**Rattus norvegicus Rabif, Guanine nucleotide exchange factor MSS4**

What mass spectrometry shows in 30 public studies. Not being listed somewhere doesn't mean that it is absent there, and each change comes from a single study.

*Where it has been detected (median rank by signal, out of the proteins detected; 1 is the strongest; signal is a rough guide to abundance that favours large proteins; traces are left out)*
- frontal cortex: rank 140 of 4800 (1 study)
- PC12 cells: rank 970 of 2900 (2 studies, 860 to 1100)
- lung: rank 1600 of 6400 (2 studies, 1200 to 2000)
- spinal cord: rank 1600 of 5500 (4 studies, 1300 to 4100)
- spleen: rank 1100 of 2600 (1 study)
- trigeminal ganglion: rank 1600 of 4800 (1 study)
- NR8383 macrophages: rank 820 of 1300 (1 study)
- testis: rank 1400 of 2900 (2 studies, 1300 to 1600)
- hippocampus: rank 2200 of 6400 (4 studies, 1600 to 3800)
- kidney: rank 1500 of 2900 (3 studies, 1400 to 2700)
- brain: rank 1800 of 3500 (5 studies, 1100 to 2700)
- NR8383 cells: rank 2200 of 3700 (2 studies, 890 to 3400)
- heart: rank 2500 of 4500 (4 studies, 1200 to 2700)
- heart primordium: rank 3200 of 7200 (1 study)
- cardiomyocytes: rank 3000 of 4700 (2 studies, 2300 to 3800)
- bone marrow mesenchymal stromal cells: rank 4000 of 7300 (1 study)
- cultured neuronal cells: rank 4000 of 6300 (1 study)
- right atrium: rank 4000 of 5700 (1 study)
- primitive heart tube: rank 4600 of 7100 (1 study)

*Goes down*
- ATG5 knockout vs wild type, in rat PC12 cells (total cell lysate): 1.5× (n=3)

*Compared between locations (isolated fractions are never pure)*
- liver vs brain, in Rattus norvegicus: 3.7× lower (n=8, technical repeats)